# DGKA, Diacylglycerol kinase alpha in Homo sapiens (entries 1 to 285 of 570)

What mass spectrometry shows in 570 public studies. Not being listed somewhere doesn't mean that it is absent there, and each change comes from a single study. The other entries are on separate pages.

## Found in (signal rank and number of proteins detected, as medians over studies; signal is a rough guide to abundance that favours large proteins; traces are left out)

- naive T cells  no. 150 of 5400 (1 study)
- memory T cells  no. 190 of 5500 (1 study)
- urothelial cells  no. 320 of 7500 (1 study)
- CD4+CCR6+ T cells  no. 260 of 5000 (1 study)
- urothelial cells (Homo sapiens with BK polyomavirus)  no. 330 of 7500 (1 study)
- conventional CD4+ T cells  no. 240 of 3000 (1 study)
- thymus  no. 270 of 3100 (1 study)
- regulatory T cells  no. 300 of 3100 (1 study)
- CD3+ T cells  no. 320 of 3100 (1 study)
- MRC-5 cells (Homo sapiens with Simian adenovirus Y25 with Severe acute respiratory syndrome coronavirus 2)  no. 480 of 5900 (1 study)
- induced regulatory T cells  no. 380 of 3500 (1 study)
- chronic lymphocytic leukemia cells  no. 410 of 3800 (3 studies, 150 to 550)
- umbilical cord blood  no. 320 of 2200 (1 study)
- CD4+ T cells  no. 560 of 5200 (4 studies, 290 to 2000)
- enteroids  no. 700 of 6300 (1 study)
- peripheral blood mononuclear cells  no. 720 of 5900 (5 studies, 330 to 1800)
- organotypic epidermis  no. 780 of 6700 (1 study)
- OCI-Ly1 cells  no. 860 of 7900 (1 study)
- cultured breast cell line  no. 800 of 6900 (1 study)
- iPSC-derived microglia  no. 900 of 6700 (2 studies, 610 to 1200)
- JJN-3 cells  no. 1100 of 8400 (1 study)
- activated CD4+ T cells  no. 680 of 3400 (1 study)
- colon cancer cells  no. 930 of 6100 (1 study)
- bronchial epithelial cells (Homo sapiens with Severe acute respiratory syndrome-related coronavirus)  no. 880 of 5400 (1 study)
- renal proximal tubular epithelial cells  no. 1000 of 7500 (1 study)
- blood  no. 700 of 3400 (1 study)
- bronchial epithelial cells (Homo sapiens with Severe acute respiratory syndrome coronavirus 2)  no. 890 of 5400 (1 study)
- ALL-SIL cells  no. 720 of 3300 (1 study)
- renal proximal tubular epithelial cells (Homo sapiens with BK polyomavirus)  no. 1100 of 7500 (1 study)
- B cells  no. 700 of 2900 (3 studies, 350 to 1300)
- CD8+ T cells  no. 670 of 2600 (3 studies, 390 to 1100)
- epidermis of skin equivalent  no. 800 of 3700 (1 study)
- kidney tubular epithelial cells  no. 1300 of 9200 (1 study)
- HBEC3-KT cells  no. 910 of 4600 (1 study)
- bronchial epithelial cells  no. 910 of 4600 (2 studies, 800 to 1000)
- NCI-H1568 cells  no. 1200 of 7200 (1 study)
- synovial fibroblasts  no. 1100 of 6000 (1 study)
- astrocytes  no. 1000 of 5600 (1 study)
- HFFF-TERT fibroblasts (Homo sapiens with human cytomegalovirus)  no. 1100 of 5800 (1 study)
- intestinal epithelial cell monolayers  no. 1100 of 5500 (1 study)
- N/TERT keratinocytes  no. 990 of 4700 (1 study)
- cultured adipocytes  no. 1100 of 6000 (1 study)
- mesangial cells  no. 1200 of 6800 (1 study)
- skin mast cells  no. 810 of 2900 (1 study)
- TIG-3 cells  no. 1200 of 6700 (1 study)
- adipose tissue mast cells  no. 830 of 3000 (1 study)
- ARPE-19 cells  no. 1200 of 6600 (2 studies, 1200 to 1300)
- prostate tumor orthograft (Homo sapiens with Mus musculus)  no. 850 of 3000 (1 study)
- BJ fibroblasts  no. 790 of 2500 (1 study)
- limbal epithelial stem cells  no. 1000 of 4100 (1 study)
- placenta  no. 830 of 2500 (1 study)
- luminal progenitor cells  no. 1300 of 5800 (1 study)
- bone marrow stromal stem cells  no. 1000 of 3700 (1 study)
- BxPC-3 cells  no. 1000 of 3400 (2 studies, 960 to 1000)
- lung microvascular endothelial cells  no. 1200 of 4600 (1 study)
- jejunal enterocytes  no. 1400 of 6200 (1 study)
- tear fluid  no. 970 of 3000 (5 studies, 920 to 1500)
- T-ALL cells  no. 1500 of 7500 (1 study)
- placenta barrier model  no. 1500 of 7000 (1 study)
- HPAC cells  no. 1400 of 6100 (1 study)
- tonsil  no. 1300 of 5000 (1 study)
- T cells  no. 1100 of 3900 (6 studies, 500 to 1300)
- OKF6/TERT1 cells  no. 1200 of 4100 (1 study)
- blood neutrophils  no. 1100 of 3800 (9 studies, middle half 1000 to 1200)
- sputum  no. 860 of 2200 (2 studies, 670 to 1100)
- epidermal keratinocytes  no. 930 of 2600 (2 studies, 720 to 1100)
- HaCaT cells (Homo sapiens with Human alphaherpesvirus 1)  no. 1400 of 5800 (1 study)
- CD4+ CAR-T cells  no. 1300 of 5100 (1 study)
- AsPC-1 cells  no. 1400 of 5300 (2 studies, 1100 to 1600)
- HPB-ALL cells  no. 1100 of 3200 (1 study)
- MRC-5 cells  no. 1300 of 4700 (2 studies, 470 to 2100)
- intestinal organoid monolayers (Homo sapiens with microbial community)  no. 1500 of 6300 (1 study)
- epithelium overlying fibroblastic foci  no. 950 of 2500 (1 study)
- low-grade serous ovarian carcinoma cell lines  no. 1400 of 5500 (1 study)
- iPSC-derived astrocytes (Homo sapiens with JC polyomavirus)  no. 1700 of 7600 (1 study)
- endometrium  no. 1200 of 4000 (1 study)
- dermal microvascular endothelial cells  no. 1500 of 6500 (1 study)
- SW1990 cells  no. 1600 of 7000 (1 study)
- urinary bladder  no. 760 of 1600 (1 study)
- HaCaT cells  no. 1400 of 4900 (6 studies, 710 to 3000)
- CD8+ CAR-T cells  no. 1600 of 6400 (1 study)
- HFFF-TERT fibroblasts (Homo sapiens with Human betaherpesvirus 5)  no. 1600 of 7000 (2 studies, 1300 to 2000)
- skin organoid epidermis  no. 1700 of 7100 (1 study)
- CD8+ T cell clones  no. 1100 of 2800 (1 study)
- astrocytes (Homo sapiens with Severe acute respiratory syndrome coronavirus 2)  no. 1500 of 5600 (1 study)
- keratinocytes  no. 1300 of 4100 (6 studies, 570 to 1600)
- HFF-1 cells (Homo sapiens with Human betaherpesvirus 5)  no. 1500 of 5100 (1 study)
- THP-1 macrophages (Homo sapiens with Vaccinia virus)  no. 1700 of 7200 (1 study)
- OVCAR-8 cells  no. 1600 of 6300 (2 studies, 290 to 3000)
- HSB-2 cells  no. 1200 of 3300 (1 study)
- prefrontal cortex  no. 1900 of 8500 (1 study)
- blood platelets  no. 1300 of 3700 (2 studies, 1100 to 1400)
- TEX cells  no. 1700 of 6800 (1 study)
- astrocytes (Homo sapiens with Human immunodeficiency virus 1 with Severe acute respiratory syndrome coronavirus 2)  no. 1600 of 5600 (1 study)
- meibomian gland carcinoma cells  no. 1300 of 3800 (1 study)
- Jurkat cells  no. 1700 of 6200 (17 studies, middle half 1400 to 2000)
- fibroblasts (Homo sapiens with Murine respirovirus)  no. 1900 of 7300 (1 study)
- HMy2.C1R cells  no. 1900 of 7700 (1 study)
- MCF10A cells  no. 1600 of 5600 (9 studies, middle half 1500 to 1800)
- myoblasts  no. 1300 of 3400 (1 study)
- WI-38 cells  no. 1100 of 2500 (1 study)
- melanoma  no. 1900 of 7300 (1 study)
- epidermis  no. 1100 of 2200 (2 studies, 1000 to 1100)
- KGN cells  no. 1400 of 4100 (3 studies, 1100 to 2200)
- hTERT RPE-1 cells  no. 1900 of 7100 (3 studies, 820 to 2300)
- NALM-6 cells  no. 2000 of 8100 (1 study)
- trophectoderm-like cells  no. 2100 of 8600 (1 study)
- SCC13 cells  no. 1500 of 4400 (1 study)
- HFFF-TERT fibroblasts  no. 1900 of 6900 (2 studies, 1800 to 2000)
- sperm  no. 1600 of 5000 (4 studies, 660 to 2500)
- neutrophils  no. 1300 of 3200 (3 studies, 990 to 1600)
- myoblasts (Homo sapiens with Zika virus)  no. 1300 of 3300 (1 study)
- synovial membrane  no. 1900 of 7000 (1 study)
- dentate gyrus  no. 1600 of 4900 (1 study)
- patient-derived tumoroids  no. 1900 of 6600 (1 study)
- tumor  no. 1900 of 6200 (1 study)
- HFFF-TERT fibroblasts (Homo sapiens with Vaccinia virus)  no. 2000 of 6900 (2 studies, 1900 to 2100)
- MOLT-4 cells  no. 1800 of 5600 (2 studies, 1700 to 1900)
- aortic smooth muscle cells  no. 1700 of 5300 (1 study)
- iPSC-derived astrocytes  no. 2000 of 6900 (3 studies, 1900 to 2600)
- HBLAK cells  no. 1200 of 2400 (1 study)
- P12-ICHIKAWA cells  no. 1400 of 3300 (1 study)
- bone marrow mesenchymal stromal cells  no. 1700 of 4800 (2 studies, 1000 to 2400)
- lung endothelial cells  no. 2300 of 8500 (1 study)
- RC-K8 cells  no. 2200 of 7800 (1 study)
- HPAF-II cells  no. 1500 of 3800 (2 studies, 1400 to 1700)
- dental pulp stem cells  no. 1700 of 4400 (1 study)
- monocytes  no. 1400 of 2800 (1 study)
- HGEK-16 gingival keratinocytes (Homo sapiens with Aggregatibacter aphrophilus)  no. 1500 of 3300 (1 study)
- dermal lymphatic endothelial cells  no. 1700 of 4600 (1 study)
- oral squamous cell carcinoma  no. 1700 of 4600 (1 study)
- HGEK-16 gingival keratinocytes  no. 1400 of 3100 (1 study)
- HGEK-16 gingival keratinocytes (Homo sapiens with Aggregatibacter actinomycetemcomitans)  no. 1500 of 3300 (1 study)
- HGEK-16 gingival keratinocytes (Homo sapiens with Aggregatibacter aphrophilus with Aggregatibacter actinomycetemcomitans)  no. 1500 of 3300 (1 study)
- NCI-H292 cells  no. 2000 of 6000 (1 study)
- esophagus  no. 1400 of 2800 (6 studies, 620 to 2100)
- temporal cortex  no. 1800 of 4800 (2 studies, 1300 to 2200)
- mesenchymal stem cells  no. 2100 of 6300 (3 studies, 1300 to 3100)
- jejunal mucosa  no. 2100 of 6400 (1 study)
- Hs 766T cells  no. 1300 of 2400 (2 studies, 1100 to 1500)
- fibroblasts  no. 2000 of 5700 (4 studies, 1200 to 2400)
- KARPAS-45 cells  no. 1500 of 3400 (1 study)
- HFFF2 cells  no. 2100 of 6700 (1 study)
- kidney endothelial cells  no. 2400 of 8500 (1 study)
- skin fibroblasts  no. 1700 of 4300 (8 studies, middle half 1600 to 2000)
- K029A cells  no. 2100 of 6300 (1 study)
- AML blasts  no. 2000 of 5800 (2 studies, 1400 to 2600)
- HFF-1 cells  no. 1900 of 5400 (3 studies, 1700 to 2500)
- dermal fibroblasts  no. 2000 of 5700 (9 studies, middle half 1500 to 2500)
- valve interstitial cells  no. 2300 of 7600 (1 study)
- AGS cells  no. 1900 of 5300 (3 studies, 1700 to 3900)
- fibroblasts (Homo sapiens with Human betaherpesvirus 5)  no. 2200 of 6900 (1 study)
- stratum corneum  no. 1600 of 3500 (1 study)
- thoracic aorta  no. 2200 of 6800 (1 study)
- nasal mucosa  no. 1700 of 4000 (1 study)
- foreskin fibroblasts  no. 1900 of 5100 (2 studies, 1600 to 2200)
- monocytes (Homo sapiens with Zika virus)  no. 1400 of 2800 (1 study)
- colon organoids  no. 1600 of 3300 (3 studies, 400 to 3300)
- RPE1 cells  no. 1900 of 5100 (2 studies, 1700 to 2200)
- SiHa cells (Homo sapiens with Human papillomavirus type 16)  no. 1700 of 3900 (1 study)
- MOLT-16 cells  no. 1600 of 3400 (1 study)
- cardiac endothelial cells  no. 2500 of 8400 (1 study)
- BJ-5ta cells  no. 2200 of 6400 (1 study)
- fibroblasts (Homo sapiens with human cytomegalovirus)  no. 2300 of 6600 (1 study)
- nasal epithelium ALI culture (Homo sapiens with Severe acute respiratory syndrome coronavirus 2)  no. 1800 of 4300 (1 study)
- mobilized peripheral blood CD34+ cells  no. 2600 of 8300 (1 study)
- endothelial colony forming cells  no. 2600 of 8300 (1 study)
- nasal epithelium ALI culture  no. 1900 of 4300 (1 study)
- exocrine pancreas parenchyma  no. 2200 of 5900 (1 study)
- HT-1080 cells  no. 2300 of 6600 (4 studies, 2200 to 2500)
- MCF7 and T47D cells  no. 2500 of 7400 (1 study)
- bone marrow plasma cells  no. 2200 of 5900 (1 study)
- gingival crevicular fluid (Homo sapiens with microbial community)  no. 1400 of 2500 (1 study)
- skin  no. 1900 of 4200 (6 studies, 770 to 3200)
- ovarian clear cell carcinoma cells  no. 2300 of 6100 (1 study)
- PEER cells  no. 1700 of 3400 (1 study)
- cardiac fibroblasts  no. 1700 of 3200 (2 studies, 1400 to 1900)
- esophageal epithelium  no. 1500 of 2500 (1 study)
- brain endothelial cells  no. 2700 of 8500 (1 study)
- SIG-M5 cells  no. 2300 of 5800 (1 study)
- SCaBER cells  no. 2200 of 5400 (1 study)
- KM12L4a cells  no. 2200 of 5600 (1 study)
- T24 cells  no. 2600 of 7700 (2 studies, 1300 to 3900)
- coronary artery endothelial cells  no. 2100 of 4800 (2 studies, 1800 to 2300)
- iPSC-derived macrophages  no. 2600 of 7200 (2 studies, 2400 to 2700)
- lymphoma cell lines  no. 2900 of 9100 (1 study)
- pancreatic tumor  no. 2800 of 8200 (2 studies, 2300 to 3200)
- lung tumor  no. 2500 of 6600 (3 studies, 1700 to 3700)
- liver endothelial cells  no. 2800 of 8400 (1 study)
- podocytes  no. 1600 of 2700 (2 studies, 1400 to 1800)
- leukemic stem/progenitor cells  no. 2700 of 7800 (1 study)
- cancer-associated fibroblasts  no. 2500 of 6700 (2 studies, 2300 to 2800)
- aortic endothelial cells  no. 2400 of 6100 (2 studies, 2300 to 2600)
- THP-1 macrophages  no. 2500 of 6300 (2 studies, 1700 to 3200)
- brown adipocytes  no. 1700 of 3100 (1 study)
- CD34+ hematopoietic stem/progenitor cells  no. 2600 of 7000 (1 study)
- DKFZ-BT66 cells  no. 2400 of 5700 (1 study)
- OV231 cells  no. 2700 of 7200 (1 study)
- white matter  no. 2600 of 6900 (1 study)
- HFF-1 cells (Homo sapiens with Monkeypox virus)  no. 1800 of 3000 (1 study)
- EA.hy926 cells  no. 2800 of 7900 (2 studies, 2800 to 2900)
- bronchoalveolar lavage fluid  no. 2200 of 4600 (1 study)
- JeKo-1 cells  no. 2400 of 5500 (1 study)
- craniopharyngioma  no. 2300 of 5300 (1 study)
- SNU-C5 cells (Homo sapiens with Escherichia coli)  no. 3100 of 9100 (1 study)
- pancreatic stroma  no. 2400 of 5300 (1 study)
- head and neck squamous cell carcinoma tumor  no. 3100 of 9200 (1 study)
- pericytes  no. 2600 of 6500 (1 study)
- brain  no. 2500 of 5500 (2 studies, 1300 to 3600)
- low-density neutrophils  no. 1800 of 3100 (1 study)
- EGI-1 cells  no. 2500 of 5800 (1 study)
- HPDE cells  no. 1700 of 2500 (1 study)
- N/TERT-1 keratinocytes  no. 2800 of 6900 (1 study)
- pleura  no. 2500 of 5500 (1 study)
- brain microvascular endothelial cells  no. 2400 of 4900 (5 studies, 2100 to 3300)
- platelets  no. 2100 of 3800 (2 studies, 1700 to 2400)
- blood outgrowth endothelial cells  no. 3100 of 8300 (1 study)
- SUM159PT cells  no. 2600 of 6000 (4 studies, 2300 to 4000)
- mature monocyte-derived dendritic cells (Homo sapiens with human herpesvirus 1)  no. 2100 of 3800 (1 study)
- SD-1 cells  no. 2600 of 5700 (1 study)
- urothelial tumoroids  no. 2100 of 3800 (1 study)
- endothelial cells  no. 2200 of 4300 (1 study)
- prostate cancer organoids  no. 2900 of 7100 (1 study)
- mature monocyte-derived dendritic cells (Homo sapiens with human herpesvirus 2)  no. 2200 of 3800 (1 study)
- peripheral blood leukemia cells  no. 2600 of 5600 (3 studies, 2500 to 3100)
- liver  no. 3000 of 7500 (2 studies)
- HEL92.1.7 cells  no. 2700 of 5800 (1 study)
- small airway  no. 1800 of 2600 (1 study)
- SNU-C5 cells  no. 3100 of 8000 (1 study)
- ileum  no. 2100 of 3500 (1 study)
- coronary artery smooth muscle cells  no. 2100 of 3600 (2 studies, 1800 to 2400)
- mature monocyte-derived dendritic cells  no. 2200 of 3800 (1 study)
- HUVEC  no. 2900 of 6500 (5 studies, 2200 to 3600)
- monocyte-derived mature dendritic cells (Homo sapiens with Human alphaherpesvirus 2)  no. 2200 of 3900 (1 study)
- lentoid bodies  no. 3300 of 8700 (1 study)
- iPSC-derived endothelial cells  no. 2900 of 6700 (1 study)
- colorectal tumor  no. 3200 of 8000 (2 studies, 2900 to 3600)
- RPTEC/TERT1 cells  no. 2300 of 4000 (1 study)
- giant cell tumor of bone cells  no. 3000 of 7000 (1 study)
- monocyte-derived mature dendritic cells  no. 2300 of 3900 (1 study)
- RKO cells  no. 2700 of 5600 (6 studies, 2200 to 4200)
- 1BR3-hTERT cells  no. 3100 of 7400 (1 study)
- monocyte-derived mature dendritic cells (Homo sapiens with Human alphaherpesvirus 1)  no. 2300 of 3900 (1 study)
- bone marrow mesenchymal stem cells  no. 3100 of 7100 (1 study)
- KBM-7 cells  no. 3200 of 7500 (1 study)
- pericytes (Homo sapiens with Human immunodeficiency virus 1 with Severe acute respiratory syndrome coronavirus 2)  no. 3000 of 6500 (1 study)
- colorectal cancer organoid cells  no. 2500 of 4700 (2 studies, 1500 to 3600)
- hepatic stellate cells  no. 3000 of 6400 (1 study)
- jejunal enteroids  no. 3000 of 6700 (1 study)
- LM3 cells  no. 2700 of 5300 (1 study)
- GAMG cells  no. 3000 of 6600 (1 study)
- HMC3 cells  no. 3400 of 8100 (2 studies, 2500 to 4200)
- pericytes (Homo sapiens with Severe acute respiratory syndrome coronavirus 2)  no. 3000 of 6500 (1 study)
- SKOV3-IP1 cells  no. 3000 of 6300 (1 study)
- colon  no. 2600 of 4800 (3 studies, 2600 to 3300)
- LP-1 cells  no. 3400 of 8100 (1 study)
- H441 cells  no. 3300 of 7700 (2 studies, 2600 to 4000)
- aortic valve  no. 2300 of 3800 (1 study)
- hippocampus  no. 2600 of 4700 (2 studies, 2500 to 2700)
- RS4;11 cells  no. 2900 of 5800 (1 study)
- gingival fibroblasts (Homo sapiens with Human alphaherpesvirus 1)  no. 2700 of 5200 (1 study)
- CCRF-CEM cells  no. 2300 of 3600 (1 study)
- articular chondrocytes  no. 3200 of 7200 (1 study)
- 1321N1 cells  no. 4000 of 11000 (1 study)
- PC-3 cells  no. 3200 of 7200 (6 studies, 2400 to 4400)
- HMEC-1 cells  no. 2200 of 3300 (1 study)
- umbilical vein endothelial cells  no. 2900 of 5900 (3 studies, 1800 to 3300)
- peripheral blood AML blasts  no. 2900 of 5500 (1 study)
- Capan-2 cells  no. 2700 of 4900 (1 study)
- metastatic pancreatic ductal adenocarcinoma tumor  no. 3200 of 7000 (1 study)
- colon mucosa  no. 2700 of 4900 (1 study)
- 2102Ep cells  no. 2200 of 3200 (1 study)
- SK-OV-3 cells  no. 2700 of 4800 (1 study)
- frontal cortex  no. 2800 of 5100 (2 studies, 2200 to 3400)
- QH cells  no. 2400 of 3500 (1 study)
- AML cells  no. 3000 of 5800 (4 studies, 1200 to 4500)
- GP2d cells  no. 3300 of 6700 (1 study)
- OCI-AML2 cells  no. 3100 of 6100 (1 study)
- intermediate monocytes  no. 2600 of 4100 (1 study)
- transplanted colon organoids  no. 3300 of 6700 (1 study)
- U2OS cells  no. 3600 of 8000 (5 studies, 2400 to 5300)
- Ramos cells  no. 3000 of 5500 (4 studies, 2500 to 3400)
- iPSC-derived myoblasts  no. 3000 of 5700 (1 study)
- SET-2 cells  no. 3100 of 5900 (1 study)
- vertebra  no. 3100 of 5700 (1 study)